Acetylcholine

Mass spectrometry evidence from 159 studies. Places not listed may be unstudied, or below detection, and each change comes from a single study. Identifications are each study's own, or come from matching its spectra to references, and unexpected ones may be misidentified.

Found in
- feces (Homo sapiens) [7 studies]
- blood plasma (Homo sapiens) [7 studies]
- heart (Mus musculus) [7 studies]
- cecal contents (Mus musculus) [6 studies]
- liver (Mus musculus) [6 studies]
- blood serum (Homo sapiens) [5 studies]
- feces (Mus musculus) [5 studies]
- brain (Mus musculus) [4 studies]
- kidney (Mus musculus) [4 studies]
- blood plasma (Mus musculus) [4 studies]
- blood serum (Mus musculus) [4 studies]
- left ventricle (Homo sapiens) [3 studies]
- hippocampus (Mus musculus) [3 studies]
- bone marrow-derived macrophages (Mus musculus) [3 studies]
- prostate cancer cell lines (Homo sapiens) [2 studies]
- urine (Homo sapiens) [2 studies]
- induced neurons (Homo sapiens) [2 studies]
- cerebrospinal fluid (Homo sapiens) [2 studies]
- red blood cells (Homo sapiens) [2 studies]
- A375 cells (Homo sapiens) [2 studies]
- right ventricle (Homo sapiens) [2 studies]
- gastrocnemius muscle (Mus musculus) [2 studies]
- CD4+ T cells (Mus musculus) [2 studies]
- peritoneal macrophages (Mus musculus) [2 studies]
- colon (Mus musculus) [2 studies]
- spleen (Mus musculus) [2 studies]
- cerebral cortex (Mus musculus) [2 studies]
- frontal cortex (Mus musculus) [2 studies]
- liver (Rattus norvegicus) [2 studies]
- hippocampus (Rattus norvegicus) [2 studies]
- right ventricle (Rattus norvegicus) [2 studies]
- feces (microbial community with Homo sapiens) [2 studies]
- whole body (Apis mellifera) [1 study]
- skeletal muscle (Bos taurus) [1 study]
- whole animal (Caenorhabditis elegans) [1 study]
- feces (Canis lupus familiaris) [1 study]
- hemolymph (Cherax tenuimanus) [1 study]
- mother bulb (Corydalis yanhusuo) [1 study]
- son bulb (Corydalis yanhusuo) [1 study]
- larva (Danio rerio) [1 study]
- whole body (Drosophila melanogaster) [1 study]
- larva (Drosophila melanogaster) [1 study]
- whole body (Drosophila pseudoobscura) [1 study]
- whole body (Drosophila sechellia) [1 study]
- whole body (Drosophila simulans) [1 study]
- cultured cells (Eggerthella lenta) [1 study]
- cultured cells (Fusobacterium nucleatum) [1 study]
- autonomic ganglia cancer cell lines (Homo sapiens) [1 study]
- biliary tract cancer cell lines (Homo sapiens) [1 study]
- bone cancer cell lines (Homo sapiens) [1 study]
- breast cancer cell lines (Homo sapiens) [1 study]
- central nervous system cancer cell lines (Homo sapiens) [1 study]
- endometrium cancer cell lines (Homo sapiens) [1 study]
- haematopoietic and lymphoid cancer cell lines (Homo sapiens) [1 study]
- kidney cancer cell lines (Homo sapiens) [1 study]
- large intestine cancer cell lines (Homo sapiens) [1 study]
- liver cancer cell lines (Homo sapiens) [1 study]
- lung cancer cell lines (Homo sapiens) [1 study]
- esophagus cancer cell lines (Homo sapiens) [1 study]
- ovary cancer cell lines (Homo sapiens) [1 study]
- pancreas cancer cell lines (Homo sapiens) [1 study]
- pleura cancer cell lines (Homo sapiens) [1 study]
- salivary gland cancer cell lines (Homo sapiens) [1 study]
- skin cancer cell lines (Homo sapiens) [1 study]
- soft tissue cancer cell lines (Homo sapiens) [1 study]
- stomach cancer cell lines (Homo sapiens) [1 study]
- thyroid cancer cells (Homo sapiens) [1 study]
- upper aerodigestive tract cancer cell lines (Homo sapiens) [1 study]
- urinary tract cancer cells (Homo sapiens) [1 study]
- pancreas (Homo sapiens) [1 study]
- scalp (Homo sapiens) [1 study]
- keratinocytes (Homo sapiens) [1 study]
- melanoma cells (Homo sapiens) [1 study]
- pluripotent stem cells (Homo sapiens) [1 study]
- prostate (Homo sapiens) [1 study]
- other leukemia cell lines (Homo sapiens) [1 study]
- NSCLC cell lines (Homo sapiens) [1 study]
- small cell lung cancer cells (Homo sapiens) [1 study]
- mesothelioma cell lines (Homo sapiens) [1 study]
- MCF7 cells (Homo sapiens) [1 study]
- NCI/ADR-RES cells (Homo sapiens) [1 study]
- jejunum lumen (Homo sapiens) [1 study]
- xenograft tumor (Homo sapiens with Mus musculus) [1 study]
- neutrophils (Homo sapiens) [1 study]
- multiple myeloma cells (Homo sapiens) [1 study]
- peripheral blood mononuclear cells (Homo sapiens) [1 study]
- tumor-associated myeloid cells (Homo sapiens) [1 study]
- esophagus (Homo sapiens) [1 study]
- glioblastoma cells (Homo sapiens) [1 study]
- skin-derived cells (Homo sapiens) [1 study]
- BT-474 cells (Homo sapiens) [1 study]
- pulmonary artery smooth muscle cells (Homo sapiens) [1 study]
- MDA-MB-453 cells (Homo sapiens) [1 study]
- lymphoblastoid cells (Homo sapiens) [1 study]
- HT-1080 cells (Homo sapiens) [1 study]
- lung tumor (Homo sapiens) [1 study]
- A549 cells (Homo sapiens) [1 study]
- blood (Homo sapiens) [1 study]
- vitreous humor (Homo sapiens) [1 study]
- platelets (Homo sapiens) [1 study]
- A375-VR cells (Homo sapiens) [1 study]
- IMR-90 cells (Homo sapiens) [1 study]
- clear cell renal cell carcinoma (Homo sapiens) [1 study]
- kidney (Homo sapiens) [1 study]
- right atrium (Homo sapiens) [1 study]
- HEK293 cells (Homo sapiens) [1 study]
- lymphoblastoid cell lines (Homo sapiens) [1 study]
- neural progenitor cells (Homo sapiens) [1 study]
- iPSC-derived neural progenitor cells (Homo sapiens) [1 study]
- iPSC-derived forebrain neurons (Homo sapiens) [1 study]
- iPSC-derived forebrain excitatory neurons (Homo sapiens) [1 study]
- MDS-L cells (Homo sapiens) [1 study]
- bone marrow (Mus musculus) [1 study]
- feces (Mus musculus with Bacteroides acidifaciens) [1 study]
- feces (Mus musculus with Escherichia coli) [1 study]
- placenta (Mus musculus) [1 study]
- hypothalamus (Mus musculus) [1 study]
- nucleus accumbens (Mus musculus) [1 study]
- urine (Mus musculus with Anaerostipes sp.) [1 study]
- urine (Mus musculus with Citrobacter portucalensis) [1 study]
- cecal contents (Mus musculus with Bacteroides thetaiotaomicron with Collinsella aerofaciens with Eubacterium rectale with Parabacteroides distasonis with Edwardsiella tarda) [1 study]
- cecal contents (Mus musculus with Bacteroides thetaiotaomicron with Collinsella aerofaciens with Eubacterium rectale with Parabacteroides distasonis with Edwardsiella tarda with Clostridium sporogenes) [1 study]
- cecal contents (Mus musculus with Citrobacter portucalensis) [1 study]
- feces (Mus musculus with Bacteroides thetaiotaomicron with Collinsella aerofaciens with Eubacterium rectale with Parabacteroides distasonis with Edwardsiella tarda) [1 study]
- feces (Mus musculus with Bacteroides thetaiotaomicron with Collinsella aerofaciens with Eubacterium rectale with Parabacteroides distasonis with Edwardsiella tarda with Clostridium sporogenes) [1 study]
- feces (Mus musculus with Anaerostipes sp.) [1 study]
- feces (Mus musculus with Citrobacter portucalensis) [1 study]
- podocytes (Mus musculus) [1 study]
- brown adipose tissue (Mus musculus) [1 study]
- macrophages (Mus musculus) [1 study]
- macrophages (Mus musculus with Homo sapiens) [1 study]
- peritoneal macrophages (Mus musculus with Homo sapiens) [1 study]
- red blood cells (Mus musculus) [1 study]
- duodenum (Mus musculus) [1 study]
- cecum (Mus musculus) [1 study]
- cecum (Mus musculus with microbial community) [1 study]
- intestinal epithelial cells (Mus musculus) [1 study]
- tumor-associated myeloid cells (Mus musculus) [1 study]
- blood CD8+ T cells (Mus musculus) [1 study]
- spleen and lymph node CD8+ T cells (Mus musculus) [1 study]
- peripheral blood mononuclear cells (Mus musculus) [1 study]
- spleen macrophages (Mus musculus) [1 study]
- liver macrophages (Mus musculus) [1 study]
- small intestine (Mus musculus) [1 study]
- CAR-T cells (Mus musculus) [1 study]
- CD8 CAR-T cells (Mus musculus) [1 study]
- cortex (Mus musculus) [1 study]
- microglia (Mus musculus) [1 study]
- amygdala (Mus musculus) [1 study]
- bone marrow-derived macrophages (Mus musculus with Escherichia coli) [1 study]
- extensor digitorum longus muscle (Mus musculus) [1 study]
- soleus muscle (Mus musculus) [1 study]
- lung tumor-derived cell lines (Mus musculus) [1 study]
- 3T3-L1 cells (Mus musculus) [1 study]
- astrocytes (Mus musculus) [1 study]
- portal vein plasma (Mus musculus) [1 study]
- T cells (Mus musculus) [1 study]
- CD8+ T cells (Mus musculus) [1 study]
- leaf (Oryza sativa) [1 study]
- infected red blood cells (Plasmodium falciparum with Homo sapiens) [1 study]
- urine (Rattus norvegicus) [1 study]
- blood plasma (Rattus norvegicus) [1 study]
- cortex (Rattus norvegicus) [1 study]
- hypothalamus (Rattus norvegicus) [1 study]
- gastrocnemius muscle (Rattus norvegicus) [1 study]
- skeletal muscle (vastus lateralis) (Rattus norvegicus) [1 study]
- heart (Rattus norvegicus) [1 study]
- kidney (Rattus norvegicus) [1 study]
- adrenal gland (Rattus norvegicus) [1 study]
- colon (Rattus norvegicus) [1 study]
- spleen (Rattus norvegicus) [1 study]
- ovary (Rattus norvegicus) [1 study]
- lung (Rattus norvegicus) [1 study]
- small intestine (Rattus norvegicus) [1 study]
- brown adipose tissue (Rattus norvegicus) [1 study]
- white adipose tissue (Rattus norvegicus) [1 study]
- vena cava (Rattus norvegicus) [1 study]
- cerebrospinal fluid (Rattus norvegicus) [1 study]
- adult female worms (Schistosoma mansoni) [1 study]
- edible part (Solanum tuberosum) [1 study]
- tadpole (Xenopus tropicalis) [1 study]
- gut (microbial community with Mus musculus) [1 study]
- small intestine contents (microbial community with Mus musculus) [1 study]
- cecal contents (microbial community with Mus musculus) [1 study]
- feces (microbial community with Mus musculus) [1 study]
- lake water (microbial community) [1 study]
- surface seawater (microbial community) [1 study]
- deep chlorophyll maximum (microbial community) [1 study]

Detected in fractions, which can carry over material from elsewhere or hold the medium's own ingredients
- culture medium (Homo sapiens) [1 study]
- neural progenitor cells, culture medium (Homo sapiens) [1 study]
- culture medium (Mus musculus) [1 study]
- cultured cells, culture medium (Veillonella parvula) [1 study]
- reactor water, culture medium (microbial community) [1 study]

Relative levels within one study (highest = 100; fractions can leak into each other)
- Mus musculus: basal ganglia 100, hippocampus 92, thalamus 83, hypothalamus 81, down to cerebellum 18

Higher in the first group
- amygdala of adult male mice | germ-free vs conventional microbiota, at ZT17 | 12-fold (n=8)
- bone marrow-derived macrophages differentiated in culture from mice | heat-killed vs live E. coli (6 h), wild type | 1.9-fold (n=7)
- human BT-474 breast cancer cells (intracellular metabolites) | 1 uM Fasnall vs untreated | 6.5-fold (n=3)
- human BT-474 breast cancer cells (intracellular metabolites) | 5 uM Fasnall vs untreated | 8.4-fold (n=3)
- human BT-474 breast cancer cells (intracellular metabolites) | 40 uM Fasnall vs untreated | 3.6-fold (n=3)
- in vitro differentiated CD4+ T cells from wild-type C57BL/6 mice | Th17 conditions vs no added cytokines, wild type | 1.9-fold (n=3)
- cecal contents of 129S1/SvImJ mice | vancomycin vs placebo, both on high-fat diet | 2.3-fold (n=4)
- cecal contents of C57BL/6J mice | vancomycin vs placebo, both on high-fat diet | 2.5-fold (n=4)
- cecal contents of C57BL/6 mice | DSS colitis (1.5% DSS for 5 days) vs control | 1.9-fold (n=5)
- cecal contents of adult male Swiss Webster mice | five-member bacterial community vs germ-free | 2.2-fold (n=9)
- cecal contents of adult male Swiss Webster mice | six-member bacterial community vs germ-free | 2.3-fold (n=9)
- cecal contents of male 129S6 mice fed a high-fat diet vs cecal contents of male C57BL/6J mice fed a high-fat diet | 129S6 vs C57BL/6J | 3.7-fold (n=6)
- cecal contents of BALB/c mice colonized with a 14-member synthetic human gut microbiota vs cecal contents of germ-free BALB/c mice | 14SM colonization vs germ-free, both on fiber-free diet | 15-fold (n=4)
- cecal contents of BALB/c mice colonized with a 14-member synthetic human gut microbiota vs cecal contents of germ-free BALB/c mice | 14SM colonization vs germ-free, both on fiber-rich diet | 3.1-fold (n=4)
- feces of adult male Swiss Webster mice | Citrobacter portucalensis mono-colonization vs germ-free | 3.6-fold (n=8)
- stool of mice | 11 Gy irradiation vs not irradiated, both after iron dextran infusion | 2.3-fold (n=4)
- feces of mice | acute 1% CCl4 (single dose) vs olive oil control | 2-fold (n=6)
- feces of mice | acute 5% CCl4 (single dose) vs olive oil control | 2-fold (n=6)
- gastrocnemius muscle of male C57BL/6J mice | aged (28 months) vs young (8 weeks) | 1.8-fold (n=5)
- heart tissue of mice | CHCHD10 S55L mutant vs wild type at 125 days | 1.7-fold (n=6)
- human iPSC-derived forebrain excitatory neurons after 4 weeks of maturation | fragile X syndrome vs isogenic control | 6.4-fold (n=3)
- liver of mice | chronic 5% CCl4 vs olive oil control | 1.8-fold (n=6)
- liver of mice | chronic 10% CCl4 vs olive oil control | 1.5-fold (n=6)
- liver of aged mice vs liver of aged C57BL/6 mice | beta-thalassemia model vs wild type | 1.6-fold (n=9)
- mother bulbs of field-grown Corydalis yanhusuo | maturity period vs expansion period | 2.2-fold (n=3)
- son bulbs of field-grown Corydalis yanhusuo | maturity period vs expansion period | 5.9-fold (n=3)
- spleen of aged C57BL/6 mice | Berkeley sickle cell disease model vs wild type | 2-fold (n=8)

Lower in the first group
- mouse 3T3-L1 cells | Idh3b siRNA vs control siRNA, day 7 of differentiation | 2.2-fold (n=3)
- human A375 melanoma cells | ranolazine vs no ranolazine in vemurafenib-resistant cells | 1.7-fold (n=4)
- plasma of 129S6/SvEvTac mice from Taconic Farms | high-fat diet with placebo vs chow diet | 1.8-fold (n=4)
- blood plasma of mice | 11 Gy irradiation vs not irradiated, saline-infused | 1.7-fold (n=4)
- serum of female C57BL/6J mice bearing subcutaneous tumors | low-fiber purified diet vs chow, both with anti-PD-1 | 1.6-fold (n=8)
- bone marrow-derived macrophages from mice | killed Pseudomonas aeruginosa (4 h) vs untreated | 1.6-fold (n=4)
- activated splenic naive CD8+ T cells from male C57BL/6J mice, cultured with anti-CD3, anti-CD28 and IL-2 for 24 h | G6pd knockout vs G6pd control | 1.6-fold (n=3)
- cecal contents of BALB/c mice colonized with a 14-member synthetic human gut microbiota | fiber-rich vs fiber-free diet, both colonized with 14SM | 6.8-fold (n=4)
- esophageal mucosa tissue from people with or without esophageal squamous cell carcinoma | early stage ESCC tumour vs normal tissue | 3-fold (n=16)
- human stool samples | Crohn's disease vs non-IBD controls | 2.7-fold (n=56)
- heart tissue of mice | transverse aortic constriction vs sham surgery, both on vehicle | 8.2-fold (n=4)
- intestinal epithelial cells from the proximal small intestine of adult Dars2 fl/fl mice | Dars2 knockout vs control, both Dars2 fl/fl mice given tamoxifen | 4.6-fold (n=8)
- iPSC-derived forebrain excitatory neurons differentiated in culture for 4 weeks | Fragile X syndrome vs CRISPR-corrected isogenic control | 3-fold (n=5)
- whole 7-day-old zebrafish larvae | ndufs2-/- vs wild type | 5.9-fold (n=3)
- left ventricular myocardium of human hearts | dilated cardiomyopathy vs donor, males | 1.8-fold (n=7)
- liver of weanling male mice born to dams fed chow or Western-style diet | maternal Western-style diet vs maternal chow diet | 2.5-fold (n=3)
- differentiated mouse podocyte cell line cells | Pgc1-alpha overexpression vs Tug1 knockdown alone | 2.1-fold (n=3)
- red blood cells of mice | 10 Gy irradiation vs not irradiated, after saline infusion | 1.7-fold (n=4)
- red blood cells of mice | 11 Gy irradiation vs not irradiated, after saline infusion | 1.6-fold (n=4)
- red blood cells of mice | 7 Gy irradiation vs not irradiated, after iron dextran infusion | 1.8-fold (n=5)
- red blood cells of mice | 9 Gy irradiation vs not irradiated, after iron dextran infusion | 2-fold (n=5)
- red blood cells of mice | 11 Gy irradiation vs not irradiated, after iron dextran infusion | 1.8-fold (n=5)
- lower small intestine contents of adult C57BL/6 mice | streptomycin treatment vs untreated | 4.1-fold (n=4)
- spleen of mice | 7 Gy irradiation vs not irradiated, both saline-infused | 2.1-fold (n=4)
- spleen of mice | 8 Gy irradiation vs not irradiated, both saline-infused | 2.1-fold (n=4)
- spleen of mice | 9 Gy irradiation vs not irradiated, both saline-infused | 2.8-fold (n=4)
- spleen of mice | 10 Gy irradiation vs not irradiated, both saline-infused | 2.7-fold (n=4); this study has 4 more such comparisons
- whole stage 41-43 Xenopus tropicalis tadpoles | g6pdi vs DMSO | 1.8-fold (n=3)
- Gr1-positive tumor-associated myeloid cells isolated by magnetic beads from brain tumors of glioma-bearing mice | radiation plus nanoparticle therapy vs radiation alone | 3.4-fold (n=3)
- whole adult Drosophila melanogaster flies | 31-day-old vs 5-day-old females | 2.6-fold (n=3)

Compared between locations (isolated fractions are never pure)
- Mus musculus | cerebellum vs cerebral cortex, both 16 weeks old | 5.5-fold lower (n=16)
- brain regions of 92-week-old wild-type C57BL/6N mice | cerebellum vs cerebral cortex | 4.2-fold lower (n=16)
- Corydalis yanhusuo | son bulb vs mother bulb, expansion period | 2.6-fold lower (n=3)